Title: NVIE_029940 Uncharacterized protein in Nitrososphaera viennensis

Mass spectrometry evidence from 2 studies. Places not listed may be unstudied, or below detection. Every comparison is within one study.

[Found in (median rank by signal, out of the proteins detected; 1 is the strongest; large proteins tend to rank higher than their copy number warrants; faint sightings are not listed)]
- cultured cells: rank 320 of 1100 (2 studies, 250 to 380)

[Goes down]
- Nitrososphaera viennensis strain EN76 cultures; 0.1 mM vs 2 mM inorganic carbon, with catalase: 1.8-fold (n=9)
- Nitrososphaera viennensis strain EN76 cultures; 0 mM vs 0.25 mM inorganic carbon, with pyruvate: 1.6-fold (n=5)
- Nitrososphaera viennensis strain EN76 cultures; 0.1 mM vs 0.25 mM inorganic carbon, with pyruvate: 1.6-fold (n=5)